## Proteome changes in human hTERT-RPE-1 cells 15 hours after release from palbociclib arrest

Human hTERT-RPE-1 cells were synchronised in late G1 with palbociclib, a CDK4/6 inhibitor, for 24 hours and then released into fresh medium. Cells sampled 15 hours later, when many are in mitosis or have just divided into early G1, are compared with cells collected at the point of release.

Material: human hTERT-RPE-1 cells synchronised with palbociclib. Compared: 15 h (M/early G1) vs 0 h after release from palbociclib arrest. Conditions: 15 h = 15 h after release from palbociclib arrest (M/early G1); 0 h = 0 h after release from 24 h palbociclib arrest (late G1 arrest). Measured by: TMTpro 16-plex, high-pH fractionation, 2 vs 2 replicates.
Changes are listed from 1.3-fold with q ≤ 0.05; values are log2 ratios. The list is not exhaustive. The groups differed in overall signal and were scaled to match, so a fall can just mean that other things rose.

Of 7131 proteins compared, 208 were higher and 32 lower in “15 h” than in “0 h”.

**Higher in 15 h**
PLK1 (Serine/threonine-protein kinase PLK1); +2.9, 2/2 agree
NUSAP1 (Nucleolar and spindle-associated protein 1); +2.7, 2/2 agree
CDCA8 (Borealin); +2.7, 2/2 agree
ANLN (Anillin); +2.7, 2/2 agree
MKI67 (Proliferation marker protein Ki-67); +2.6, 2/2 agree
CCNB1 (G2/mitotic-specific cyclin-B1); +2.6, 2/2 agree
TOP2A (DNA topoisomerase 2-alpha); +2.6, 2/2 agree
BIRC5 (Baculoviral IAP repeat-containing protein 5); +2.5, 2/2 agree
UBE2C (Ubiquitin-conjugating enzyme E2 C); +2.5, 2/2 agree
GTSE1 (G2 and S phase-expressed protein 1); +2.5, 2/2 agree
PCLAF (PCNA-associated factor); +2.4, 2/2 agree
TPX2 (Targeting protein for Xklp2); +2.3, 2/2 agree
CDC20 (Cell division cycle protein 20 homolog); +2.3, 2/2 agree
RACGAP1 (Rac GTPase-activating protein 1); +2.3, 2/2 agree
SHCBP1 (SHC SH2 domain-binding protein 1); +2.3, 2/2 agree
KIF2C (Kinesin-like protein KIF2C); +2.2, 2/2 agree
KIF23 (Kinesin-like protein KIF23); +2.2, 2/2 agree
PRC1 (Protein regulator of cytokinesis 1); +2.2, 2/2 agree
AURKB (Aurora kinase B); +2.2, 2/2 agree
SGO2 (Shugoshin 2); +2.1, 2/2 agree
TACC3 (Transforming acidic coiled-coil-containing protein 3); +2.1, 2/2 agree
HMMR (Hyaluronan mediated motility receptor); +2.1, 2/2 agree
HJURP (Holliday junction recognition protein); +2.1, 2/2 agree
KIF11 (Kinesin-like protein KIF11); +2.1, 2/2 agree
CKAP2 (Cytoskeleton-associated protein 2); +2.1, 2/2 agree
KIFC1 (Kinesin-like protein KIFC1); +2.1, 2/2 agree
CENPF (Centromere protein F); +2.0, 2/2 agree
AURKA (Aurora kinase A); +2.0, 2/2 agree
CDCA3 (Cell division cycle-associated protein 3); +2.0, 2/2 agree
CKAP2L (Cytoskeleton-associated protein 2-like); +2.0, 2/2 agree
KIF20B (Kinesin-like protein KIF20B); +1.9, 2/2 agree
KIF20A (Kinesin-like protein KIF20A); +1.9, 2/2 agree
FBXO5 (F-box only protein 5); +1.9, 2/2 agree
FAM83D (Protein FAM83D); +1.9, 2/2 agree
CDCA2 (Cell division cycle-associated protein 2); +1.9, 2/2 agree
CDC25B (M-phase inducer phosphatase 2); +1.9, 2/2 agree
CENPE (Centromere-associated protein E); +1.9, 2/2 agree
CCNB2 (G2/mitotic-specific cyclin-B2); +1.9, 2/2 agree
RRM2 (Ribonucleoside-diphosphate reductase subunit M2); +1.8, 2/2 agree
PRR11 (Proline-rich protein 11); +1.8, 2/2 agree
CCNA2 (Cyclin-A2); +1.8, 2/2 agree
PIMREG (Protein PIMREG); +1.8, 2/2 agree
INCENP (Inner centromere protein); +1.8, 2/2 agree
ZWINT (Outer kinetochore KNL1 complex subunit ZWINT); +1.7, 2/2 agree
TTK (Dual specificity protein kinase TTK); +1.7, 2/2 agree
UBE2T (Ubiquitin-conjugating enzyme E2 T); +1.7, 2/2 agree
CEP55 (Centrosomal protein of 55 kDa); +1.6, 2/2 agree
TK1 (Thymidine kinase, cytosolic); +1.6, 2/2 agree
DLGAP5 (Disks large-associated protein 5); +1.6, 2/2 agree
CLSPN (Claspin); +1.6, 2/2 agree
ECT2 (Protein ECT2); +1.6, 2/2 agree
SKA3 (Spindle and kinetochore-associated protein 3); +1.5, 2/2 agree
UBE2S (Ubiquitin-conjugating enzyme E2 S); +1.5, 2/2 agree
GMNN (Geminin); +1.5, 2/2 agree
BUB1 (Mitotic checkpoint serine/threonine-protein kinase BUB1); +1.5, 2/2 agree
BUB1B (Mitotic checkpoint serine/threonine-protein kinase BUB1 beta); +1.4, 2/2 agree
KIF18B (Kinesin-like protein KIF18B); +1.4, 2/2 agree
FAM111B (Serine protease FAM111B); +1.4, 2/2 agree
KIF22 (Kinesin-like protein KIF22); +1.4, 2/2 agree
KNSTRN (Small kinetochore-associated protein); +1.4, 2/2 agree
GAS2L3 (GAS2-like protein 3); +1.4, 2/2 agree
MASTL (Serine/threonine-protein kinase greatwall); +1.4, 2/2 agree
DTL (Denticleless protein homolog); +1.3, 2/2 agree
ASPM (Abnormal spindle-like microcephaly-associated protein); +1.3, 2/2 agree
CDCA5 (Sororin); +1.3, 2/2 agree
KIF4A (Chromosome-associated kinesin KIF4A); +1.3, 2/2 agree
RAD54B (DNA repair and recombination protein RAD54B); +1.3, 2/2 agree
PBK (Lymphokine-activated killer T-cell-originated protein kinase); +1.3, 2/2 agree
HELLS (Lymphoid-specific helicase); +1.3, 2/2 agree
MELK (Maternal embryonic leucine zipper kinase); +1.3, 2/2 agree
BRIP1 (Fanconi anemia group J protein); +1.3, 2/2 agree
CDK1 (Cyclin-dependent kinase 1); +1.2, 2/2 agree
KNL1 (Outer kinetochore KNL1 complex subunit KNL1); +1.2, 2/2 agree
NDC80 (Kinetochore protein NDC80 homolog); +1.2, 2/2 agree
SPAG5 (Sperm-associated antigen 5); +1.2, 2/2 agree
ORC6 (Origin recognition complex subunit 6); +1.2, 2/2 agree
MIS18A (Protein Mis18-alpha); +1.2, 2/2 agree
SMTN (Smoothelin); +1.2, 2/2 agree
RASSF1 (Ras association domain-containing protein 1); +1.1, 2/2 agree
TYMS (Thymidylate synthase); +1.1, 2/2 agree
PKMYT1 (Membrane-associated tyrosine- and threonine-specific cdc2-inhibitory kinase); +1.1, 2/2 agree
STIL (SCL-interrupting locus protein); +1.1, 2/2 agree
ARHGAP11A (Rho GTPase-activating protein 11A); +1.1, 2/2 agree
WDR76 (WD repeat-containing protein 76); +1.1, 2/2 agree
NUF2 (Kinetochore protein Nuf2); +1.1, 2/2 agree
CHAF1B (Chromatin assembly factor 1 subunit B); +1.1, 2/2 agree
WEE1 (Wee1-like protein kinase); +1.1, 2/2 agree
CDC25C (M-phase inducer phosphatase 3); +1.0, 2/2 agree
MND1 (Meiotic nuclear division protein 1 homolog); +1.0, 2/2 agree
FIRRM (FIGNL1-interacting regulator of recombination and mitosis); +1.0, 2/2 agree
BRCA1 (Breast cancer type 1 susceptibility protein); +1.0, 2/2 agree
KPNA2 (Importin subunit alpha-1); +1.0, 2/2 agree
KIF18A (Kinesin-like protein KIF18A); +1.0, 2/2 agree
FANCI (Fanconi anemia group I protein); +1.0, 2/2 agree
CIT (Citron Rho-interacting kinase); +1.0, 2/2 agree
BLM (RecQ-like DNA helicase BLM); +1.0, 2/2 agree
ASF1B (Histone chaperone ASF1B); +0.9, 2/2 agree
NCAPG2 (Condensin-2 complex subunit G2); +0.9, 2/2 agree
UHRF1 (E3 ubiquitin-protein ligase UHRF1); +0.9, 2/2 agree
CKS1B (Cyclin-dependent kinases regulatory subunit 1); +0.9, 2/2 agree
CKS2 (Cyclin-dependent kinases regulatory subunit 2); +0.8, 2/2 agree
KIF14 (Kinesin-like protein KIF14); +0.8, 2/2 agree
DHFR (Dihydrofolate reductase); +0.8, 2/2 agree
ATAD2 (ATPase family AAA domain-containing protein 2); +0.8, 2/2 agree
MIS18BP1 (Mis18-binding protein 1); +0.8, 2/2 agree
POC1A (POC1 centriolar protein homolog A); +0.8, 2/2 agree
DIAPH3 (Protein diaphanous homolog 3); +0.8, 2/2 agree
CENPQ (Centromere protein Q); +0.8, 2/2 agree
OBI1 (ORC ubiquitin ligase 1); +0.8, 2/2 agree
FIGNL1 (Fidgetin-like protein 1); +0.8, 2/2 agree
CHAF1A (Chromatin assembly factor 1 subunit A); +0.8, 2/2 agree
SPDL1 (Protein Spindly); +0.7, 2/2 agree
RBL1 (Retinoblastoma-like protein 1); +0.7, 2/2 agree
TIMELESS (Protein timeless homolog); +0.7, 2/2 agree
TGIF1 (Homeobox protein TGIF1); +0.7, 2/2 agree
HASPIN (Serine/threonine-protein kinase haspin); +0.7, 2/2 agree
CENPU (Centromere protein U); +0.7, 2/2 agree
DDX11L8 (Putative ATP-dependent DNA helicase DDX11-like protein 8); +0.7, 2/2 agree
LIG1 (DNA ligase 1); +0.7, 2/2 agree
FANCD2 (Fanconi anemia group D2 protein); +0.7, 2/2 agree
FAM111A (Serine protease FAM111A); +0.7, 2/2 agree
RMI1 (RecQ-mediated genome instability protein 1); +0.7, 2/2 agree
TEX30 (Testis-expressed protein 30); +0.7, 2/2 agree
GINS1 (DNA replication complex GINS protein PSF1); +0.7, 2/2 agree
SKP2 (S-phase kinase-associated protein 2); +0.7, 2/2 agree
CDK2 (Cyclin-dependent kinase 2); +0.7, 2/2 agree
SASS6 (Spindle assembly abnormal protein 6 homolog); +0.7, 2/2 agree
CDC6 (Cell division control protein 6 homolog); +0.7, 2/2 agree
STC1 (Stanniocalcin-1); +0.7, 2/2 agree
POLA2 (DNA polymerase alpha subunit B); +0.6, 2/2 agree
CHEK1 (Serine/threonine-protein kinase Chk1); +0.6, 2/2 agree
CPAP (Centrosomal P4.1-associated protein); +0.6, 2/2 agree
RAD18 (E3 ubiquitin-protein ligase RAD18); +0.6, 2/2 agree
UBR7 (Putative E3 ubiquitin-protein ligase UBR7); +0.6, 2/2 agree
NPAT (Protein NPAT); +0.6, 2/2 agree
TAF10 (Transcription initiation factor TFIID subunit 10); +0.6, 2/2 agree
CDC45 (Cell division control protein 45 homolog); +0.6, 2/2 agree
S100A8 (Protein S100-A8); +0.6, 2/2 agree
H1-2 (Histone H1.2); +0.6, 2/2 agree
BARD1 (BRCA1-associated RING domain protein 1); +0.6, 2/2 agree
RFWD3 (E3 ubiquitin-protein ligase RFWD3); +0.6, 2/2 agree
ETS1 (Protein C-ets-1); +0.6, 2/2 agree
CDC27 (Cell division cycle protein 27 homolog); +0.6, 2/2 agree
RIF1 (Telomere-associated protein RIF1); +0.6, 2/2 agree
WDHD1 (WD repeat and HMG-box DNA-binding protein 1); +0.6, 2/2 agree
TOPBP1 (DNA topoisomerase 2-binding protein 1); +0.6, 2/2 agree
POLE (DNA polymerase epsilon catalytic subunit A); +0.6, 2/2 agree
CUEDC2 (CUE domain-containing protein 2); +0.6, 2/2 agree
GINS2 (DNA replication complex GINS protein PSF2); +0.5, 2/2 agree
CASP2 (Caspase-2); +0.5, 2/2 agree
ADGRG6 (Adhesion G-protein coupled receptor G6); +0.5, 2/2 agree
SMPD2 (Sphingomyelin phosphodiesterase 2); +0.5, 2/2 agree
IGFBP3 (Insulin-like growth factor-binding protein 3); +0.5, 2/2 agree
ITPRIP (Inositol 1,4,5-trisphosphate receptor-interacting protein); +0.5, 2/2 agree
KIF15 (Kinesin-like protein KIF15); +0.5, 2/2 agree
SOX9 (Transcription factor SOX-9); +0.5, 2/2 agree
MAFG (Transcription factor MafG); +0.5, 2/2 agree
FEN1 (Flap endonuclease 1); +0.5, 2/2 agree
MGME1 (Mitochondrial genome maintenance exonuclease 1); +0.5, 2/2 agree
ATP9B (Probable phospholipid-transporting ATPase IIB); +0.5, 2/2 agree
POC5 (Centrosomal protein POC5); +0.5, 2/2 agree
POLD3 (DNA polymerase delta subunit 3); +0.5, 2/2 agree
PDCD2L (Programmed cell death protein 2-like); +0.5, 2/2 agree
CGGBP1 (CGG triplet repeat-binding protein 1); +0.5, 2/2 agree
RB1 (Retinoblastoma-associated protein); +0.5, 2/2 agree
IVNS1ABP (Influenza virus NS1A-binding protein); +0.5, 2/2 agree
MBD4 (Methyl-CpG-binding domain protein 4); +0.5, 2/2 agree
USP37 (Ubiquitin carboxyl-terminal hydrolase 37); +0.5, 2/2 agree
TCHP (Trichoplein keratin filament-binding protein); +0.5, 2/2 agree
ARL6IP1 (ADP-ribosylation factor-like protein 6-interacting protein 1); +0.5, 2/2 agree
FOSL1 (Fos-related antigen 1); +0.5, 2/2 agree
CDC7 (Cell division cycle 7-related protein kinase); +0.4, 2/2 agree
NAV2 (Neuron navigator 2); +0.4, 2/2 agree
MAD2L1 (Mitotic spindle assembly checkpoint protein MAD2A); +0.4, 2/2 agree
NFATC2IP (NFATC2-interacting protein); +0.4, 2/2 agree
TRIM59 (Tripartite motif-containing protein 59); +0.4, 2/2 agree
ANTXR2 (Anthrax toxin receptor 2); +0.4, 2/2 agree
CEP97 (Centrosomal protein of 97 kDa); +0.4, 2/2 agree
RRM1 (Ribonucleoside-diphosphate reductase large subunit); +0.4, 2/2 agree
SERPINB2 (Plasminogen activator inhibitor 2); +0.4, 2/2 agree
GINS4 (DNA replication complex GINS protein SLD5); +0.4, 2/2 agree
PRIM1 (DNA primase small subunit); +0.4, 2/2 agree
QSER1 (Glutamine and serine-rich protein 1); +0.4, 2/2 agree
EZH2 (Histone-lysine N-methyltransferase EZH2); +0.4, 2/2 agree
CIP2A (Protein CIP2A); +0.4, 2/2 agree
CENPK (Centromere protein K); +0.4, 2/2 agree
SDHAF2 (Succinate dehydrogenase assembly factor 2, mitochondrial); +0.4, 2/2 agree
GPSM2 (G-protein-signaling modulator 2); +0.4, 2/2 agree
NCAPD3 (Condensin-2 complex subunit D3); +0.4, 2/2 agree
BIRC2 (Baculoviral IAP repeat-containing protein 2); +0.4, 2/2 agree
CDK5RAP2 (CDK5 regulatory subunit-associated protein 2); +0.4, 2/2 agree
ZC3H11A (Zinc finger CCCH domain-containing protein 11A); +0.4, 2/2 agree
GINS3 (DNA replication complex GINS protein PSF3); +0.4, 2/2 agree
TONSL (Tonsoku-like protein); +0.4, 2/2 agree
NSD2 (Histone-lysine N-methyltransferase NSD2); +0.4, 2/2 agree
LOX (Protein-lysine 6-oxidase); +0.4, 2/2 agree
AKAP12 (A-kinase anchor protein 12); +0.4, 2/2 agree
BUB3 (Mitotic checkpoint protein BUB3); +0.4, 2/2 agree
NCAPH2 (Condensin-2 complex subunit H2); +0.4, 2/2 agree
SCLT1 (Sodium channel and clathrin linker 1); +0.4, 2/2 agree
H2AC21 (Histone H2A type 2-B); +0.4, 2/2 agree
PARP2 (Poly [ADP-ribose] polymerase 2); +0.4, 2/2 agree
STK17B (Serine/threonine-protein kinase 17B); +0.4, 2/2 agree
RRN3 (RNA polymerase I-specific transcription initiation factor RRN3); +0.4, 2/2 agree
PDCD1LG2 (Programmed cell death 1 ligand 2); +0.4, 2/2 agree
DGCR8 (Microprocessor complex subunit DGCR8); +0.4, 2/2 agree
CETN3 (Centrin-3); +0.4, 2/2 agree
DNMT1 (DNA (cytosine-5)-methyltransferase 1); +0.4, 2/2 agree

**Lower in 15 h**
SUSD5 (Sushi domain-containing protein 5); -1.7, 2/2 agree
ANKRD1 (Ankyrin repeat domain-containing protein 1); -1.2, 2/2 agree
CDKN1B (Cyclin-dependent kinase inhibitor 1B); -0.9, 2/2 agree
NRP1 (Neuropilin-1); -0.8, 2/2 agree
PDGFRB (Platelet-derived growth factor receptor beta); -0.8, 2/2 agree
GPC1 (Glypican-1); -0.8, 2/2 agree
EFNB2 (Ephrin-B2); -0.8, 2/2 agree
PTPRG (Receptor-type tyrosine-protein phosphatase gamma); -0.7, 2/2 agree
CD109 (CD109 antigen); -0.6, 2/2 agree
PDCD4 (Programmed cell death protein 4); -0.6, 2/2 agree
CCDC85B (Coiled-coil domain-containing protein 85B); -0.5, 2/2 agree
ZNF433 (Zinc finger protein 433); -0.5, 2/2 agree
DCBLD2 (Discoidin, CUB and LCCL domain-containing protein 2); -0.5, 2/2 agree
PLPP3 (Phospholipid phosphatase 3); -0.5, 2/2 agree
AHR (Aryl hydrocarbon receptor); -0.5, 2/2 agree
SLITRK2 (SLIT and NTRK-like protein 2); -0.5, 2/2 agree
PCDHGB7 (Protocadherin gamma-B7); -0.5, 2/2 agree
H1-3 (Histone H1.3); -0.5, 2/2 agree
CDH13 (Cadherin-13); -0.4, 2/2 agree
TTC38 (Tetratricopeptide repeat protein 38); -0.4, 2/2 agree
RUNX2 (Runt-related transcription factor 2); -0.4, 2/2 agree
CCND1 (G1/S-specific cyclin-D1); -0.4, 2/2 agree
CCN2 (CCN family member 2); -0.4, 2/2 agree
SERPINE1 (Plasminogen activator inhibitor 1); -0.4, 2/2 agree
POLD4 (DNA polymerase delta subunit 4); -0.4, 2/2 agree
DENND2B (DENN domain-containing protein 2B); -0.4, 2/2 agree
ENSEMBL:ENSBTAP00000016046 ((Bos taurus) similar to fibulin-1 C isoform 1); -0.4, 2/2 agree
PTX3 (Pentraxin-related protein PTX3); -0.4, 2/2 agree
PCDH10 (Protocadherin-10); -0.4, 2/2 agree
CBX8 (Chromobox protein homolog 8); -0.4, 2/2 agree
CCBE1 (Collagen and calcium-binding EGF domain-containing protein 1); -0.4, 2/2 agree
ZNF582 (Zinc finger protein 582); -0.4, 2/2 agree

The largest increases belong to mitotic and cytokinesis proteins, such as PLK1, NUSAP1, borealin, anillin, cyclin B1, survivin, RACGAP1 and KIF23. Decreases include p27 and several surface or adhesion-related proteins, such as PDGFRB, neuropilin-1 and glypican-1. By this point synchrony has partly decayed, so the sample mixes mitotic cells with newly divided ones.